# Tmem130 Transmembrane protein 130 in Mus musculus [Q6NXM3]

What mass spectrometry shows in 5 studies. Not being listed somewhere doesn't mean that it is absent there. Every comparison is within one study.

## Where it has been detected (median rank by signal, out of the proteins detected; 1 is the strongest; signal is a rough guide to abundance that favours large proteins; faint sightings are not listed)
• cortical neurons | #3900 of 8600 (1 study)
• thalamus | #5600 of 8800 (1 study)
• primary neurons | #5900 of 9200 (1 study)
• brain | #5800 of 8900 (2 studies, 5600 to 6100)